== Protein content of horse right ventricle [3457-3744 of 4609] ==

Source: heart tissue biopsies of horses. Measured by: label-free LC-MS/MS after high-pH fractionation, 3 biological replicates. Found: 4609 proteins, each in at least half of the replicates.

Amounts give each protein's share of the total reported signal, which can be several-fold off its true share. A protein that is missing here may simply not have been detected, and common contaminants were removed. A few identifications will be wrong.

3457. solute carrier family 44 (choline transporter), member 1 (SLC44A1) | 6 ppm
3458. collagen, type I, alpha 2 (COL1A2) | 6 ppm
3459. sterile alpha motif domain containing 4A (SAMD4A) | 6 ppm
3460. phosphatase and actin regulator 2 (PHACTR2) | 6 ppm
3461. formin binding protein 1-like (FNBP1L) | 6 ppm
3462. multivesicular body subunit 12B (MVB12B) | 6 ppm
3463. La ribonucleoprotein domain family, member 7 (LARP7) | 6 ppm
3464. serine/arginine-rich splicing factor 10 (SRSF10) | 6 ppm
3465. monoacylglycerol O-acyltransferase 1 (MOGAT1) | 6 ppm
3466. transforming growth factor beta 1 induced transcript 1 (TGFB1I1) | 6 ppm
3467. ring finger protein 122 (RNF122) | 6 ppm, seen in 2 of 3
3468. zinc finger, RAN-binding domain containing 2 (ZRANB2) | 6 ppm
3469. coatomer protein complex, subunit zeta 2 (COPZ2) | 5.9 ppm
3470. protein tyrosine phosphatase-like (proline instead of catalytic arginine), member A (HACD1) | 5.9 ppm, seen in 2 of 3
3471. beta 1,3-galactosyltransferase-like (B3GLCT) | 5.9 ppm
3472. Equus caballus S100 calcium binding protein A6 (S100A6), mRNA. (S100A6) | 5.9 ppm
3473. PRA1 domain family, member 2 (PRAF2) | 5.9 ppm
3474. synapsin I (SYN1) | 5.9 ppm
3475. CEBPZ opposite strand (CEBPZOS) | 5.9 ppm
3476. zinc finger protein 207 (ZNF207) | 5.9 ppm, seen in 2 of 3
3477. breast carcinoma amplified sequence 2 (BCAS2) | 5.9 ppm
3478. signal transducing adaptor molecule (SH3 domain and ITAM motif) 1 (STAM) | 5.9 ppm
3479. N-6 adenine-specific DNA methyltransferase 1 (putative) (N6AMT1) | 5.9 ppm
3480. ADP-dependent glucokinase (ADPGK) | 5.9 ppm
3481. protein tyrosine phosphatase, non-receptor type 1 (PTPN1) | 5.9 ppm
3482. angiotensin II receptor-associated protein (AGTRAP) | 5.9 ppm
3483. arginyl-tRNA synthetase 2, mitochondrial (RARS2) | 5.9 ppm
3484. phosphorylase kinase, alpha 2 (liver) (PHKA2) | 5.9 ppm
3485. syndecan 2 (SDC2) | 5.9 ppm
3486. Mitochondrial carrier triple repeat protein-like protein (ENSECAG00000004567) | 5.9 ppm
3487. ADAM metallopeptidase domain 10 (ADAM10) | 5.9 ppm
3488. family with sequence similarity 195, member B (MCRIP1) | 5.8 ppm
3489. retinoic acid receptor responder (tazarotene induced) 2 (RARRES2) | 5.8 ppm
3490. spermidine synthase (SRM) | 5.8 ppm
3491. mannose-P-dolichol utilization defect 1 (MPDU1) | 5.8 ppm, seen in 2 of 3
3492. early B-cell factor 2 (EBF2) | 5.8 ppm
3493. microtubule associated serine/threonine kinase family member 4 (MAST4) | 5.8 ppm
3494. nuclear fragile X mental retardation protein interacting protein 2 (NUFIP2) | 5.8 ppm
3495. nuclear factor I/X (CCAAT-binding transcription factor) (NFIX) | 5.8 ppm
3496. DCN1, defective in cullin neddylation 1, domain containing 2 (DCUN1D2) | 5.8 ppm
3497. ADP-ribosylation factor-like protein 1-like protein (ARL1) | 5.8 ppm
3498. within bgcn homolog (Drosophila) (PYM1) | 5.8 ppm
3499. decapping enzyme, scavenger (DCPS) | 5.8 ppm
3500. YTH domain family, member 3 (YTHDF3) | 5.8 ppm
3501. ribosomal protein S6 kinase, 70kDa, polypeptide 1 (RPS6KB1) | 5.8 ppm
3502. DENN/MADD domain containing 4C (DENND4C) | 5.8 ppm
3503. cleft lip and palate associated transmembrane protein 1 (CLPTM1) | 5.8 ppm
3504. triadin (TRDN) | 5.7 ppm
3505. solute carrier family 27 (fatty acid transporter), member 4 (SLC27A4) | 5.7 ppm
3506. nucleoporin 133kDa (NUP133) | 5.7 ppm
3507. Uncharacterized protein (ENSECAG00000005359) | 5.7 ppm
3508. polymerase (RNA) II (DNA directed) polypeptide C, 33kDa (POLR2C) | 5.7 ppm
3509. WD repeat domain, phosphoinositide interacting 1 (WIPI1) | 5.7 ppm
3510. ubiquitin-conjugating enzyme E2B (UBE2B) | 5.7 ppm, seen in 2 of 3
3511. calcium/calmodulin-dependent protein kinase II alpha (CAMK2A) | 5.7 ppm
3512. RWD domain containing 4 (RWDD4) | 5.7 ppm
3513. bridging integrator 3 (BIN3) | 5.7 ppm
3514. cytochrome P450, family 7, subfamily B, polypeptide 1 (CYP7B1) | 5.7 ppm
3515. sorting nexin 13 (SNX13) | 5.7 ppm, seen in 2 of 3
3516. guanine nucleotide binding protein (G protein), gamma 2 (GNG2) | 5.7 ppm
3517. WDYHV motif containing 1 (WDYHV1) | 5.6 ppm
3518. Uncharacterized protein (SMIM8) | 5.6 ppm
3519. coagulation factor X (F10) | 5.6 ppm
3520. cytochrome c oxidase assembly homolog 14 (S. cerevisiae) (COX14) | 5.6 ppm
3521. casein kinase 1, epsilon (CSNK1E) | 5.6 ppm
3522. syntaxin 8 (STX8) | 5.6 ppm
3523. SCY1-like 2 (S. cerevisiae) (SCYL2) | 5.6 ppm
3524. TANK-binding kinase 1 (TBK1) | 5.6 ppm, seen in 2 of 3
3525. Uncharacterized protein (ENSECAG00000009052) | 5.6 ppm
3526. serine dehydratase-like (SDSL) | 5.6 ppm, seen in 2 of 3
3527. influenza virus NS1A binding protein (IVNS1ABP) | 5.6 ppm
3528. protein tyrosine kinase 2 beta (PTK2B) | 5.6 ppm, seen in 2 of 3
3529. WD repeat domain 73 (WDR73) | 5.6 ppm
3530. MAP/microtubule affinity-regulating kinase 1 (MARK1) | 5.6 ppm
3531. soc-2 suppressor of clear homolog (C. elegans) (SHOC2) | 5.6 ppm
3532. Uncharacterized protein (C10orf32) | 5.6 ppm
3533. potassium channel modulatory factor 1 (KCMF1) | 5.5 ppm
3534. enhancer of yellow 2 homolog (Drosophila) (ENY2) | 5.5 ppm
3535. Uncharacterized protein (ENSECAG00000010615) | 5.5 ppm, seen in 2 of 3
3536. adenylate cyclase 6 (ADCY6) | 5.5 ppm
3537. protein kinase, AMP-activated, beta 1 non-catalytic subunit (PRKAB1) | 5.5 ppm
3538. calpain 7 (CAPN7) | 5.5 ppm
3539. cleavage and polyadenylation specific factor 7, 59kDa (CPSF7) | 5.5 ppm
3540. Uncharacterized protein (WASHC1) | 5.5 ppm
3541. ALG13, UDP-N-acetylglucosaminyltransferase subunit (ALG13) | 5.5 ppm
3542. polypyrimidine tract binding protein 3 (PTBP3) | 5.5 ppm
3543. karyopherin alpha 6 (importin alpha 7) (KPNA6) | 5.5 ppm
3544. nicastrin (NCSTN) | 5.5 ppm
3545. trafficking protein particle complex 3 (TRAPPC3) | 5.5 ppm
3546. Equus caballus general transcription factor IIA, 1-like (GTF2A1L), mRNA. (STON1) | 5.5 ppm
3547. Uncharacterized protein (ARGLU1) | 5.5 ppm
3548. solute carrier family 25, member 42 (SLC25A42) | 5.5 ppm
3549. RAD50 interactor 1 (RINT1) | 5.5 ppm
3550. SPRY domain containing 7 (SPRYD7) | 5.4 ppm
3551. crystallin, zeta (quinone reductase)-like 1 (CRYZL1) | 5.4 ppm
3552. NOP56 ribonucleoprotein (NOP56) | 5.4 ppm
3553. tumor protein p53 inducible protein 11 (TP53I11) | 5.4 ppm
3554. transmembrane protein 120A (TMEM120A) | 5.4 ppm, seen in 2 of 3
3555. pericentriolar material 1 (PCM1) | 5.4 ppm
3556. farnesyl diphosphate synthase (RUSC1) | 5.4 ppm
3557. coenzyme Q4 (COQ4) | 5.4 ppm
3558. RAB3 GTPase activating protein subunit 2 (non-catalytic) (RAB3GAP2) | 5.4 ppm
3559. ER membrane protein complex subunit 4 (EMC4) | 5.4 ppm
3560. intercellular adhesion molecule 2 (ICAM2) | 5.4 ppm
3561. RNA binding protein S1, serine-rich domain (RNPS1) | 5.4 ppm
3562. integral membrane protein 2B (ITM2B) | 5.3 ppm
3563. arylsulfatase A (ARSA) | 5.3 ppm
3564. asparaginyl-tRNA synthetase 2, mitochondrial (putative) (NARS2) | 5.3 ppm
3565. protein kinase N2 (PKN2) | 5.3 ppm
3566. docking protein 7 (DOK7) | 5.3 ppm
3567. DEAH (Asp-Glu-Ala-His) box polypeptide 29 (DHX29) | 5.3 ppm
3568. RNA binding protein, fox-1 homolog (C. elegans) 2 (RBFOX2) | 5.3 ppm
3569. atlastin GTPase 1 (ATL1) | 5.3 ppm
3570. COMM domain containing 10 (COMMD10) | 5.3 ppm
3571. SNAP-associated protein (SNAPIN) | 5.3 ppm
3572. splicing regulatory glutamine/lysine-rich protein 1 (SREK1) | 5.3 ppm
3573. dynamin 3 (DNM3) | 5.3 ppm
3574. kinesin family member 13A (KIF13A) | 5.3 ppm
3575. 5-phosphohydroxy-L-lysine phospho-lyase (PHYKPL) | 5.3 ppm
3576. sphingosine-1-phosphate lyase 1 (SGPL1) | 5.3 ppm
3577. protein tyrosine phosphatase, non-receptor type 12 (PTPN12) | 5.3 ppm
3578. mitochondrial ribosomal protein L52 (MRPL52) | 5.3 ppm, seen in 2 of 3
3579. dopa decarboxylase (aromatic L-amino acid decarboxylase) (DDC) | 5.3 ppm
3580. La ribonucleoprotein domain family, member 6 (LARP6) | 5.2 ppm
3581. H1 histone family, member X (ENSECAG00000003332) | 5.2 ppm, seen in 2 of 3
3582. Peptidyl-prolyl cis-trans isomerase E (ENSECAG00000008955) | 5.2 ppm
3583. SRC proto-oncogene, non-receptor tyrosine kinase (SRC) | 5.2 ppm, seen in 2 of 3
3584. solute carrier family 6 (neurotransmitter transporter), member 2 (SLC6A2) | 5.2 ppm
3585. serine/threonine kinase 3 (STK3) | 5.2 ppm
3586. trans-golgi network protein 2 (TGOLN2) | 5.2 ppm
3587. sideroflexin 4 (SFXN4) | 5.2 ppm
3588. Uncharacterized protein (DOCK7) | 5.2 ppm
3589. zinc finger and BTB domain containing 8 opposite strand (ZBTB8OS) | 5.2 ppm
3590. protein geranylgeranyltransferase type I, beta subunit (PGGT1B) | 5.2 ppm
3591. peroxisomal biogenesis factor 5 (PEX5) | 5.2 ppm
3592. phosphoenolpyruvate carboxykinase 2 (mitochondrial) (PCK2) | 5.2 ppm
3593. procollagen C-endopeptidase enhancer (PCOLCE) | 5.2 ppm
3594. ribonucleic acid export 1 (RAE1) | 5.2 ppm
3595. Rho GTPase activating protein 5 (ARHGAP5) | 5.1 ppm
3596. thyroid hormone receptor interactor 12 (TRIP12) | 5.1 ppm
3597. sel-1 suppressor of lin-12-like (C. elegans) (SEL1L) | 5.1 ppm, seen in 2 of 3
3598. protein kinase C, alpha (PRKCA) | 5.1 ppm
3599. torsin A interacting protein 2 (TOR1AIP2) | 5.1 ppm
3600. tetratricopeptide repeat domain 7B (TTC7B) | 5.1 ppm
3601. Uncharacterized protein (RBPMS2) | 5.1 ppm
3602. glutaredoxin 2 (GLRX2) | 5.1 ppm
3603. sortilin 1 (SORT1) | 5.1 ppm, seen in 2 of 3
3604. matrix-remodelling associated 7 (MXRA7) | 5.1 ppm
3605. BSD domain containing 1 (BSDC1) | 5.1 ppm
3606. Uncharacterized protein (CCZ1) | 5.1 ppm
3607. sorbin and SH3 domain containing 3 (SORBS3) | 5.1 ppm
3608. phosphatidylinositol glycan anchor biosynthesis, class S (PIGS) | 5.1 ppm
3609. NDRG family member 3 (NDRG3) | 5.1 ppm
3610. adenosine monophosphate deaminase 2 (AMPD2) | 5.1 ppm
3611. ADP-ribosylation factor 6 (ARF6) | 5.1 ppm
3612. polymerase (RNA) I polypeptide C, 30kDa (POLR1C) | 5.1 ppm
3613. patatin-like phospholipase domain containing 2 (PNPLA2) | 5 ppm
3614. nuclear factor I/A (NFIA) | 5 ppm
3615. F-box protein 7 (FBXO7) | 5 ppm
3616. procollagen-lysine, 2-oxoglutarate 5-dioxygenase 3 (PLOD3) | 5 ppm
3617. thioredoxin domain containing 15 (TXNDC15) | 5 ppm
3618. GH3 domain containing (GHDC) | 5 ppm
3619. charged multivesicular body protein 4A (CHMP4A) | 5 ppm
3620. transmembrane protein 33 (TMEM33) | 5 ppm
3621. adaptor-related protein complex 1, gamma 1 subunit (AP1G1) | 5 ppm
3622. GRINL1A complex locus 1 (GCOM1) | 5 ppm
3623. ataxin 10 (ATXN10) | 5 ppm
3624. core-binding factor, beta subunit (CBFB) | 5 ppm
3625. general transcription factor IIi (GTF2I) | 5 ppm
3626. ATP-binding cassette, sub-family D (ALD), member 3 (ABCD3) | 5 ppm
3627. regulator of microtubule dynamics 1 (RMDN1) | 5 ppm
3628. cytochrome c oxidase assembly factor 5 (COA5) | 5 ppm
3629. Rab geranylgeranyltransferase, beta subunit (RABGGTB) | 5 ppm
3630. Uncharacterized protein (ZFR) | 4.9 ppm
3631. OTU deubiquitinase 4 (OTUD4) | 4.9 ppm
3632. secretory carrier membrane protein 2 (SCAMP2) | 4.9 ppm
3633. NOP2/Sun RNA methyltransferase family, member 2 (NSUN2) | 4.9 ppm
3634. breast cancer anti-estrogen resistance 1 (BCAR1) | 4.9 ppm
3635. Uncharacterized protein (ENSECAG00000021220) | 4.9 ppm
3636. striatin interacting protein 1 (STRIP1) | 4.9 ppm
3637. regulator of G-protein signaling 6 (RGS6) | 4.9 ppm, seen in 2 of 3
3638. polymerase (RNA) II (DNA directed) polypeptide H (POLR2H) | 4.9 ppm
3639. adenosylhomocysteinase (AHCY) | 4.9 ppm, seen in 2 of 3
3640. collagen, type III, alpha 1 (COL3A1) | 4.9 ppm
3641. TBC1 domain family, member 13 (TBC1D13) | 4.9 ppm
3642. Uncharacterized protein (ACTR3B) | 4.9 ppm
3643. nucleoporin 98kDa (NUP98) | 4.9 ppm
3644. TMEM256-PLSCR3 readthrough (NMD candidate) (PLSCR3) | 4.9 ppm, seen in 2 of 3
3645. succinate dehydrogenase complex assembly factor 1 (SDHAF1) | 4.8 ppm
3646. ADAM metallopeptidase domain 17 (ADAM17) | 4.8 ppm
3647. FK506 binding protein 11, 19 kDa (FKBP11) | 4.8 ppm
3648. Parkinson disease 7 domain containing 1 (GATD1) | 4.8 ppm
3649. alkB, alkylation repair homolog 7 (E. coli) (ALKBH7) | 4.8 ppm
3650. fat mass and obesity associated (FTO) | 4.8 ppm
3651. oculocerebrorenal syndrome of Lowe (OCRL) | 4.8 ppm
3652. striatin, calmodulin binding protein 4 (STRN4) | 4.8 ppm
3653. glyceronephosphate O-acyltransferase (GNPAT) | 4.8 ppm
3654. OTU deubiquitinase 7B (OTUD7B) | 4.8 ppm
3655. ankyrin repeat and SOCS box containing 2 (ASB2) | 4.8 ppm
3656. chromosome 17 open reading frame 59 (BORCS6) | 4.8 ppm
3657. intersectin 2 (ITSN2) | 4.8 ppm
3658. galactokinase 2 (GALK2) | 4.8 ppm
3659. protein tyrosine phosphatase, non-receptor type 6 (PTPN6) | 4.8 ppm
3660. DnaJ (Hsp40) homolog, subfamily B, member 2 (DNAJB2) | 4.8 ppm
3661. endonuclease G (ENDOG) | 4.8 ppm
3662. transmembrane anterior posterior transformation 1 (TAPT1) | 4.8 ppm
3663. Uncharacterized protein (IGFBP5) | 4.7 ppm
3664. GPI-anchor transamidase-like protein (PIGK) | 4.7 ppm
3665. YOD1 deubiquitinase (YOD1) | 4.7 ppm
3666. NCK adaptor protein 2 (NCK2) | 4.7 ppm
3667. Uncharacterized protein (ATP7A) | 4.7 ppm
3668. calcium/calmodulin-dependent serine protein kinase (MAGUK family) (CASK) | 4.7 ppm
3669. nucleoporin 155kDa (NUP155) | 4.7 ppm
3670. queuine tRNA-ribosyltransferase 1 (QTRT1) | 4.7 ppm
3671. kalirin, RhoGEF kinase (KALRN) | 4.7 ppm
3672. doublecortin-like kinase 1 (DCLK1) | 4.7 ppm
3673. chloride intracellular channel 2 (CLIC2) | 4.7 ppm
3674. ERGIC and golgi 3 (ERGIC3) | 4.7 ppm
3675. nucleoporin 153kDa (NUP153) | 4.7 ppm
3676. cathepsin F (CTSF) | 4.7 ppm
3677. tumor protein p63 regulated 1-like (TPRG1L) | 4.6 ppm
3678. phosphatidylinositol-4,5-bisphosphate 3-kinase, catalytic subunit alpha (PIK3CA) | 4.6 ppm
3679. Sec61 alpha 2 subunit (S. cerevisiae) (SEC61A2) | 4.6 ppm
3680. mucin 15, cell surface associated (MUC15) | 4.6 ppm
3681. motile sperm domain containing 2 (MOSPD2) | 4.6 ppm
3682. neurobeachin (NBEA) | 4.6 ppm
3683. N-acetyltransferase 14 (GCN5-related, putative) (NAT14) | 4.6 ppm
3684. ring finger protein 146 (RNF146) | 4.6 ppm
3685. Uncharacterized protein (DOCK1) | 4.6 ppm
3686. acyl-CoA synthetase long-chain family member 6 (ACSL6) | 4.6 ppm
3687. ubiquitin specific peptidase 24 (USP24) | 4.6 ppm
3688. phosphatidylserine synthase 1 (PTDSS1) | 4.6 ppm, seen in 2 of 3
3689. chimerin 1 (CHN1) | 4.6 ppm
3690. transmembrane 9 superfamily protein member 4 (TM9SF4) | 4.6 ppm
3691. lipase maturation factor 2 (LMF2) | 4.6 ppm
3692. mitochondrial ribosomal protein L35 (MRPL35) | 4.6 ppm
3693. nudix (nucleoside diphosphate linked moiety X)-type motif 18 (NUDT18) | 4.6 ppm
3694. Uncharacterized protein (ENSECAG00000013689) | 4.6 ppm
3695. Cytochrome c oxidase subunit 1 (MT-CO1) | 4.6 ppm, seen in 2 of 3
3696. myc target 1 (MYCT1) | 4.6 ppm
3697. Rac/Cdc42 guanine nucleotide exchange factor (GEF) 6 (ARHGEF6) | 4.5 ppm
3698. polymerase (RNA) II (DNA directed) polypeptide A, 220kDa (POLR2A) | 4.5 ppm
3699. rabaptin, RAB GTPase binding effector protein 2 (RABEP2) | 4.5 ppm
3700. serine active site containing 1 (SERAC1) | 4.5 ppm
3701. acyl-CoA thioesterase 7 (ACOT7) | 4.5 ppm
3702. solute carrier family 4 (anion exchanger), member 3 (SLC4A3) | 4.5 ppm
3703. Equus caballus selenoprotein S (SELS), mRNA. (SELENOS) | 4.5 ppm
3704. MRS2 magnesium transporter (MRS2) | 4.5 ppm
3705. neurofilament, light polypeptide (NEFL) | 4.5 ppm
3706. Uncharacterized protein (ENSECAG00000014086) | 4.5 ppm, seen in 2 of 3
3707. Uncharacterized protein (ENSECAG00000004993) | 4.5 ppm
3708. adaptor-related protein complex 2, sigma 1 subunit (AP2S1) | 4.5 ppm, seen in 2 of 3
3709. formin-like 3 (FMNL3) | 4.5 ppm
3710. Cytochrome b (MT-CYB) | 4.5 ppm, seen in 2 of 3
3711. syntaxin 17 (STX17) | 4.5 ppm
3712. small ArfGAP 1 (SMAP1) | 4.5 ppm
3713. dihydropyrimidine dehydrogenase (DPYD) | 4.5 ppm
3714. La ribonucleoprotein domain family, member 4 (LARP4) | 4.5 ppm
3715. G kinase anchoring protein 1 (GKAP1) | 4.5 ppm
3716. UPF0235 protein C15orf40-like protein (ENSECAG00000022459) | 4.5 ppm
3717. gamma-glutamyl carboxylase (GGCX) | 4.5 ppm
3718. TBC1 domain family, member 9B (with GRAM domain) (TBC1D9B) | 4.4 ppm
3719. CWC15 spliceosome-associated protein (CWC15) | 4.4 ppm
3720. anoctamin 6 (ANO6) | 4.4 ppm
3721. serine carboxypeptidase 1 (SCPEP1) | 4.4 ppm
3722. MMS19 nucleotide excision repair homolog (S. cerevisiae) (MMS19) | 4.4 ppm
3723. PDS5, regulator of cohesion maintenance, homolog A (S. cerevisiae) (PDS5A) | 4.4 ppm
3724. protein phosphatase 1, regulatory subunit 13B (PPP1R13B) | 4.4 ppm
3725. Janus kinase 1 (JAK1) | 4.4 ppm
3726. transmembrane 7 superfamily member 2 (TM7SF2) | 4.4 ppm
3727. far upstream element (FUSE) binding protein 3 (FUBP3) | 4.4 ppm
3728. N(alpha)-acetyltransferase 35, NatC auxiliary subunit (NAA35) | 4.4 ppm
3729. von Willebrand factor precursor (VWF) | 4.4 ppm, seen in 2 of 3
3730. squamous cell carcinoma antigen recognized by T cells (SART1) | 4.4 ppm
3731. mevalonate kinase (MVK) | 4.4 ppm
3732. Sad1 and UNC84 domain containing 1 (SUN1) | 4.4 ppm
3733. ankyrin repeat and LEM domain containing 2 (ANKLE2) | 4.4 ppm
3734. protein tyrosine phosphatase, receptor type, M (PTPRM) | 4.4 ppm
3735. DEAD (Asp-Glu-Ala-Asp) box polypeptide 46 (DDX46) | 4.4 ppm
3736. DIS3 like 3-5 exoribonuclease 2 (DIS3L2) | 4.4 ppm
3737. synaptophysin-like 1 (SYPL1) | 4.4 ppm, seen in 2 of 3
3738. WD repeat domain, phosphoinositide interacting 2 (WIPI2) | 4.4 ppm
3739. COMM domain containing 7 (COMMD7) | 4.3 ppm
3740. Uncharacterized protein (ENSECAG00000006668) | 4.3 ppm
3741. craniofacial development protein 1 (CFDP1) | 4.3 ppm
3742. 3-phosphoinositide dependent protein kinase 1 (PDPK1) | 4.3 ppm
3743. RNA (guanine-7-) methyltransferase (RNMT) | 4.3 ppm
3744. multivesicular body subunit 12A (MVB12A) | 4.3 ppm